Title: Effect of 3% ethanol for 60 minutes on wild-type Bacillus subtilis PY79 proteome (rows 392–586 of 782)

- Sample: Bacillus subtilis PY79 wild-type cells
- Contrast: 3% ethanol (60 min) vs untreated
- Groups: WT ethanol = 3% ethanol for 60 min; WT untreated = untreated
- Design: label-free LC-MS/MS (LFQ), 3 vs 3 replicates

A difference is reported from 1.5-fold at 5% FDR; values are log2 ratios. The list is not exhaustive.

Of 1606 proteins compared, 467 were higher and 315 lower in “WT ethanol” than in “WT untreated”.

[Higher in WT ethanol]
- brxB, Bacilliredoxin BrxB | +1.8, 3/3 agree, q=2e-06
- msrB, Peptide methionine sulfoxide reductase MsrB | +1.8, 3/3 agree, q=3e-07
- ydjH, UPF0603 protein YdjH | +1.8, 3/3 agree, q=6e-06
- ykvY, Putative dipeptidase YkvY | +1.8, 3/3 agree, q=8e-08
- pepA, Probable cytosol aminopeptidase | +1.8, 3/3 agree, q=5e-07
- ald, Alanine dehydrogenase | +1.7, 3/3 agree, q=4e-08
- ykoM, Uncharacterized HTH-type transcriptional regulator YkoM | +1.7, 3/3 agree, q=6e-05
- ymfF, Probable inactive metalloprotease YmfF | +1.7, 3/3 agree, q=2e-07
- ydcI, Uncharacterized protein YdcI | +1.7, 3/3 agree, q=1e-07
- fbp, Fructose-1,6-bisphosphatase class 3 | +1.7, 3/3 agree, q=2e-06
- rapB, Response regulator aspartate phosphatase B | +1.7, 3/3 agree, q=4e-06
- oppF, Oligopeptide transport ATP-binding protein OppF | +1.7, 3/3 agree, q=3e-06
- yneK, Membrane protein YneK | +1.7, 3/3 agree, q=0.002
- ydjO, Uncharacterized protein YdjO | +1.7, 3/3 agree, q=0.0004
- ydaG, General stress protein 26 | +1.7, 3/3 agree, q=0.02
- yfjR, Uncharacterized oxidoreductase YfjR | +1.7, 3/3 agree, q=1e-06
- yknW, Membrane protein YknW | +1.7, 3/3 agree, q=1e-06
- pgi, Glucose-6-phosphate isomerase | +1.7, 3/3 agree, q=1e-07
- ispH, 4-hydroxy-3-methylbut-2-enyl diphosphate reductase | +1.7, 3/3 agree, q=6e-06
- pksS, Polyketide biosynthesis cytochrome P450 PksS | +1.7, 3/3 agree, q=1e-05
- rapG, Regulatory protein RapG | +1.7, 3/3 agree, q=3e-06
- lutC, Lactate utilization protein C | +1.7, 3/3 agree, q=8e-07
- yqiR, Putative sigma L-dependent transcriptional regulator YqiR | +1.7, 3/3 agree, q=6e-05
- yknX, Putative efflux system component YknX | +1.7, 3/3 agree, q=2e-06
- ahpF, NADH dehydrogenase | +1.7, 3/3 agree, q=5e-08
- yjoA, Uncharacterized protein YjoA | +1.6, 3/3 agree, q=7e-07
- perR, Peroxide operon regulator | +1.6, 3/3 agree, q=2e-06
- yjbI, Group 2 truncated hemoglobin YjbI | +1.6, 3/3 agree, q=8e-05
- yfhB, Uncharacterized isomerase YfhB | +1.6, 3/3 agree, q=0.005
- ylbA, Uncharacterized protein YlbA | +1.6, 3/3 agree, q=2e-06
- ilvD, Dihydroxy-acid dehydratase | +1.6, 3/3 agree, q=3e-05
- pnbA, Para-nitrobenzyl esterase | +1.6, 3/3 agree, q=2e-06
- fumC, Fumarate hydratase class II | +1.6, 3/3 agree, q=7e-08
- ptsA, Phosphotransferase enzyme IIA component PtsA | +1.6, 3/3 agree, q=6e-08
- fra, Intracellular iron chaperone frataxin | +1.6, 3/3 agree, q=0.004
- ytwF, Putative sulfurtransferase YtwF | +1.6, 3/3 agree, q=2e-06
- yqiK, Uncharacterized protein YqiK | +1.5, 3/3 agree, q=0.002
- ywrO, General stress protein 14 | +1.5, 3/3 agree, q=1e-05
- yvyI, Putative mannose-6-phosphate isomerase YvyI | +1.5, 3/3 agree, q=3e-05
- htrB, Serine protease Do-like HtrB | +1.5, 3/3 agree, q=6e-07
- darA, Cyclic di-AMP receptor A | +1.5, 3/3 agree, q=0.0002
- trxA, Thioredoxin | +1.5, 3/3 agree, q=7e-08
- rsbW, Serine-protein kinase RsbW | +1.5, 3/3 agree, q=1e-06
- ampS, Aminopeptidase AmpS | +1.5, 3/3 agree, q=3e-06
- crh, HPr-like protein Crh | +1.5, 3/3 agree, q=0.0002
- drm, Phosphopentomutase | +1.5, 3/3 agree, q=7e-08
- rapC, Regulatory protein RapC | +1.5, 3/3 agree, q=0.0001
- yueH, Uncharacterized protein YueH | +1.5, 3/3 agree, q=2e-05
- sigB, RNA polymerase sigma-B factor | +1.5, 3/3 agree, q=6e-06
- gtaB, UTP--glucose-1-phosphate uridylyltransferase | +1.5, 3/3 agree, q=7e-08
- cobB, NAD-dependent protein deacetylase | +1.5, 3/3 agree, q=1e-05
- ytjP, Putative dipeptidase YtjP | +1.4, 3/3 agree, q=3e-07
- tal, Transaldolase | +1.4, 3/3 agree, q=8e-08
- sdhA, Succinate dehydrogenase flavoprotein subunit | +1.4, 3/3 agree, q=1e-07
- ypwA, Carboxypeptidase 1 | +1.4, 3/3 agree, q=3e-07
- bfmBB, Lipoamide acyltransferase component of branched-chain alpha-keto acid dehydrogenase complex | +1.4, 3/3 agree, q=3e-07
- yjoB, Uncharacterized ATPase YjoB | +1.4, 3/3 agree, q=8e-07
- yvcT, Probable 2-ketogluconate reductase | +1.4, 3/3 agree, q=2e-07
- opuCA, Glycine betaine/carnitine/choline transport ATP-binding protein OpuCA | +1.4, 3/3 agree, q=3e-05
- rsbX, Phosphoserine phosphatase RsbX | +1.4, 3/3 agree, q=2e-05
- serC, Phosphoserine aminotransferase | +1.4, 3/3 agree, q=2e-07
- sacA, Sucrose-6-phosphate hydrolase | +1.4, 3/3 agree, q=0.0003
- ndk, Nucleoside diphosphate kinase | +1.4, 3/3 agree, q=2e-07
- darB, Cyclic di-AMP receptor B | +1.4, 3/3 agree, q=0.0005
- sinR, HTH-type transcriptional regulator SinR | +1.4, 3/3 agree, q=0.0002
- yceB, Uncharacterized protein YceB | +1.4, 3/3 agree, q=0.0004
- gpsB, Cell cycle protein GpsB | +1.4, 3/3 agree, q=1e-07
- yknY, Uncharacterized ABC transporter ATP-binding protein YknY | +1.3, 3/3 agree, q=9e-06
- ydjG, Uncharacterized protein YdjG | +1.3, 3/3 agree, q=7e-05
- nadE, NH(3)-dependent NAD(+) synthetase | +1.3, 3/3 agree, q=2e-06
- tilS, tRNA(Ile)-lysidine synthase | +1.3, 2/2 agree, q=0.001
- bfmBAA, 2-oxoisovalerate dehydrogenase subunit alpha | +1.3, 3/3 agree, q=2e-07
- yozE, UPF0346 protein YozE | +1.3, 3/3 agree, q=0.003
- trxB, Thioredoxin reductase | +1.3, 3/3 agree, q=1e-07
- nagB, Glucosamine-6-phosphate deaminase 1 | +1.3, 3/3 agree, q=0.0004
- gcvH, Glycine cleavage system H protein | +1.3, 3/3 agree, q=7e-07
- ycsE, 5-amino-6-(5-phospho-D-ribitylamino)uracil phosphatase YcsE | +1.3, 3/3 agree, q=4e-07
- ytmB, Uncharacterized protein YtmB | +1.3, 3/3 agree, q=4e-06
- putC, 1-pyrroline-5-carboxylate dehydrogenase 2 | +1.3, 3/3 agree, q=7e-07
- moeA, Molybdopterin molybdenumtransferase | +1.3, 3/3 agree, q=2e-06
- ypzJ, Uncharacterized protein YpzJ | +1.3, 3/3 agree, q=0.0002
- yyzM, Uncharacterized protein YyzM | +1.3, 3/3 agree, q=0.004
- ypgR, Uncharacterized protein YpgR | +1.3, 3/3 agree, q=5e-07
- yitU, 5-amino-6-(5-phospho-D-ribitylamino)uracil phosphatase YitU | +1.3, 3/3 agree, q=5e-05
- mhqA, Putative ring-cleaving dioxygenase MhqA | +1.3, 3/3 agree, q=2e-05
- htpX, Protease HtpX homolog | +1.3, 3/3 agree, q=2e-05
- kapB, Kinase-associated lipoprotein B | +1.3, 3/3 agree, q=0.0002
- yezG, Immunity protein YezG | +1.2, 3/3 agree, q=0.0001
- yozO, Uncharacterized protein YozO | +1.2, 3/3 agree, q=2e-06
- spoVG, Putative septation protein SpoVG | +1.2, 3/3 agree, q=1e-05
- glpX, Fructose-1,6-bisphosphatase class 2 | +1.2, 3/3 agree, q=2e-06
- ysnA, dITP/XTP pyrophosphatase | +1.2, 3/3 agree, q=6e-07
- cysJ, Sulfite reductase [NADPH] flavoprotein alpha-component | +1.2, 3/3 agree, q=3e-05
- pyrAB, Carbamoyl phosphate synthase pyrimidine-specific large chain | +1.2, 3/3 agree, q=0.0003
- yrbC, Probable transcriptional regulatory protein YrbC | +1.2, 3/3 agree, q=0.0001
- yvdT, Uncharacterized HTH-type transcriptional regulator YvdT | +1.2, 3/3 agree, q=1e-05
- prsA, Foldase protein PrsA | +1.2, 3/3 agree, q=4e-07

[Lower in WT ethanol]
- rocA, 1-pyrroline-5-carboxylate dehydrogenase | -0.8, 3/3 agree, q=7e-06
- ptsG, PTS system glucose-specific EIICBA component | -0.8, 3/3 agree, q=1e-06
- alsT, Amino-acid carrier protein AlsT | -0.8, 3/3 agree, q=0.0003
- rplD, Large ribosomal subunit protein uL4 | -0.8, 3/3 agree, q=0.002
- rplA, Large ribosomal subunit protein uL1 | -0.8, 3/3 agree, q=1e-06
- rnz, Ribonuclease Z | -0.8, 3/3 agree, q=0.001
- rlmCD, 23S rRNA (uracil-C(5))-methyltransferase RlmCD | -0.8, 3/3 agree, q=6e-05
- queC, 7-cyano-7-deazaguanine synthase | -0.8, 3/3 agree, q=8e-05
- dus2, Probable tRNA-dihydrouridine synthase 2 | -0.8, 3/3 agree, q=2e-05
- yfjC, Uncharacterized protein YfjC | -0.8, 2/2 agree, q=0.006
- ltaS1, Lipoteichoic acid synthase 1 | -0.8, 3/3 agree, q=4e-05
- ylxR, Uncharacterized protein YlxR | -0.8, 3/3 agree, q=7e-05
- hemW, Heme chaperone HemW | -0.8, 3/3 agree, q=0.009
- tcyC, L-cystine import ATP-binding protein TcyC | -0.8, 3/3 agree, q=4e-05
- rpsR, Small ribosomal subunit protein bS18 | -0.8, 3/3 agree, q=8e-06
- fabHA, Beta-ketoacyl-[acyl-carrier-protein] synthase III 1 | -0.8, 3/3 agree, q=8e-06
- rnhB, Ribonuclease HII | -0.8, 3/3 agree, q=0.0005
- yqeH, Uncharacterized protein YqeH | -0.8, 3/3 agree, q=3e-05
- yxiG, Uncharacterized protein YxiG | -0.8, 3/3 agree, q=0.0001
- rpsK, Small ribosomal subunit protein uS11 | -0.8, 3/3 agree, q=4e-06
- srfAC, Surfactin synthase subunit 3 | -0.8, 3/3 agree, q=4e-06
- yrhE, Putative formate dehydrogenase YrhE | -0.8, 3/3 agree, q=1e-05
- trmB, tRNA (guanine-N(7)-)-methyltransferase | -0.8, 3/3 agree, q=6e-06
- tcyA, L-cystine-binding protein TcyA | -0.8, 3/3 agree, q=5e-06
- atpC, ATP synthase epsilon chain | -0.8, 3/3 agree, q=3e-05
- yeeF, Toxin YeeF | -0.8, 3/3 agree, q=0.05
- sat, Sulfate adenylyltransferase | -0.7, 2/2 agree, q=0.01
- ylbH, Putative rRNA methyltransferase YlbH | -0.7, 3/3 agree, q=0.0008
- rplX, Large ribosomal subunit protein uL24 | -0.7, 3/3 agree, q=3e-05
- ybcI, Uncharacterized protein YbcI | -0.7, 3/3 agree, q=0.009
- plsX, Phosphate acyltransferase | -0.7, 3/3 agree, q=2e-06
- rpsQ, Small ribosomal subunit protein uS17 | -0.7, 3/3 agree, q=0.007
- secY, Protein translocase subunit SecY | -0.7, 3/3 agree, q=3e-05
- yhcH, Uncharacterized ABC transporter ATP-binding protein YhcH | -0.7, 3/3 agree, q=0.0001
- glpK, Glycerol kinase | -0.7, 3/3 agree, q=2e-06
- tagF, Teichoic acid poly(glycerol phosphate) polymerase | -0.7, 3/3 agree, q=2e-05
- tsaD, tRNA N6-adenosine threonylcarbamoyltransferase | -0.7, 3/3 agree, q=4e-05
- rho, Transcription termination factor Rho | -0.7, 3/3 agree, q=3e-06
- mleN, Malate-2H(+)/Na(+)-lactate antiporter | -0.7, 3/3 agree, q=0.0006
- folB, Dihydroneopterin aldolase | -0.7, 3/3 agree, q=0.0003
- yfkA, Putative protein YfkA | -0.7, 3/3 agree, q=0.0002
- rpmC, Large ribosomal subunit protein uL29 | -0.7, 3/3 agree, q=0.0002
- metP, Methionine import system permease protein MetP | -0.7, 2/2 agree, q=0.0007
- pyrG, CTP synthase | -0.7, 3/3 agree, q=5e-06
- nrdE, Ribonucleoside-diphosphate reductase subunit alpha | -0.7, 3/3 agree, q=4e-06
- ynbB, Uncharacterized protein YnbB | -0.7, 3/3 agree, q=6e-05
- atpH, ATP synthase subunit delta | -0.7, 3/3 agree, q=2e-06
- mleA, NAD-dependent malic enzyme 1 | -0.7, 3/3 agree, q=6e-06
- mreC, Cell shape-determining protein MreC | -0.7, 3/3 agree, q=3e-05
- rpoA, DNA-directed RNA polymerase subunit alpha | -0.7, 3/3 agree, q=3e-06
- rplW, Large ribosomal subunit protein uL23 | -0.7, 3/3 agree, q=2e-06
- metN, Methionine import ATP-binding protein MetN | -0.7, 3/3 agree, q=9e-06
- maf, dTTP/UTP pyrophosphatase | -0.7, 3/3 agree, q=0.0002
- ytqA, Uncharacterized protein YtqA | -0.7, 3/3 agree, q=0.0001
- asnB, Asparagine synthetase [glutamine-hydrolyzing] 1 | -0.7, 3/3 agree, q=5e-06
- purU, Formyltetrahydrofolate deformylase | -0.7, 3/3 agree, q=0.0006
- licB, Lichenan-specific phosphotransferase enzyme IIB component | -0.7, 3/3 agree, q=0.006
- tagE, Poly(glycerol-phosphate) alpha-glucosyltransferase | -0.7, 3/3 agree, q=2e-05
- yybJ, Uncharacterized ABC transporter ATP-binding protein YybJ | -0.7, 3/3 agree, q=3e-05
- yqfW, Putative nucleotidase YqfW | -0.7, 2/2 agree, q=0.007
- rnc, Ribonuclease 3 | -0.7, 3/3 agree, q=0.0001
- yvyF, Uncharacterized protein YvyF | -0.7, 3/3 agree, q=0.004
- ytbE, Uncharacterized oxidoreductase YtbE | -0.7, 3/3 agree, q=0.0002
- yacO, Putative TrmH family tRNA/rRNA methyltransferase YacO | -0.7, 3/3 agree, q=8e-05
- mnmM, tRNA (mnm(5)s(2)U34)-methyltransferase | -0.7, 3/3 agree, q=0.0005
- srfAB, Surfactin synthase subunit 2 | -0.7, 3/3 agree, q=4e-06
- rimI, Putative [ribosomal protein bS18]-alanine N-acetyltransferase | -0.7, 3/3 agree, q=0.006
- folK, 2-amino-4-hydroxy-6-hydroxymethyldihydropteridine pyrophosphokinase | -0.7, 3/3 agree, q=0.0003
- udk, Uridine kinase | -0.7, 3/3 agree, q=5e-05
- fabF, 3-oxoacyl-[acyl-carrier-protein] synthase 2 | -0.7, 3/3 agree, q=3e-06
- rpsB, Small ribosomal subunit protein uS2 | -0.7, 3/3 agree, q=4e-06
- fliS, Flagellar secretion chaperone FliS | -0.7, 3/3 agree, q=0.002
- yxjL, Uncharacterized transcriptional regulatory protein YxjL | -0.7, 2/2 agree, q=0.02
- atpF, ATP synthase subunit b | -0.7, 3/3 agree, q=0.0001
- era, GTPase Era | -0.7, 3/3 agree, q=5e-05
- yqxC, Putative rRNA methyltransferase YqxC | -0.7, 3/3 agree, q=7e-05
- smc, Chromosome partition protein Smc | -0.7, 3/3 agree, q=8e-05
- rbsA, Ribose import ATP-binding protein RbsA | -0.7, 3/3 agree, q=1e-05
- rimP, Ribosome maturation factor RimP | -0.7, 3/3 agree, q=1e-05
- mhqR, HTH-type transcriptional regulator MhqR | -0.7, 3/3 agree, q=0.0003
- yukC, ESX secretion system protein YukC | -0.7, 3/3 agree, q=0.003
- rimM, Ribosome maturation factor RimM | -0.7, 3/3 agree, q=4e-05
- ytsJ, Bifunctional malic/malolactic enzyme | -0.7, 3/3 agree, q=2e-05
- ackA, Acetate kinase | -0.6, 3/3 agree, q=5e-06
- efeM, Iron uptake system component EfeM | -0.6, 3/3 agree, q=2e-05
- guaA, GMP synthase [glutamine-hydrolyzing] | -0.6, 3/3 agree, q=2e-05
- yfkN, Trifunctional nucleotide phosphoesterase protein YfkN | -0.6, 2/2 agree, q=0.0004
- hslO, 33 kDa chaperonin | -0.6, 3/3 agree, q=2e-05
- yxzC, Uncharacterized protein YxzC | -0.6, 3/3 agree, q=0.004
- yvbJ, Uncharacterized membrane protein YvbJ | -0.6, 3/3 agree, q=0.0001
- trmFO, Methylenetetrahydrofolate--tRNA-(uracil-5-)-methyltransferase TrmFO | -0.6, 3/3 agree, q=1e-05
- dnaN, Beta sliding clamp | -0.6, 3/3 agree, q=9e-06
- ykaA, UPF0111 protein YkaA | -0.6, 3/3 agree, q=5e-05
- mcpB, Methyl-accepting chemotaxis protein McpB | -0.6, 3/3 agree, q=0.001
- fusA, Elongation factor G | -0.6, 3/3 agree, q=5e-06
- srfAA, Surfactin synthase subunit 1 | -0.6, 3/3 agree, q=5e-06
- yclJ, Uncharacterized transcriptional regulatory protein YclJ | -0.6, 2/2 agree, q=0.006
- ytrA, HTH-type transcriptional repressor YtrA | -0.6, 3/3 agree, q=0.002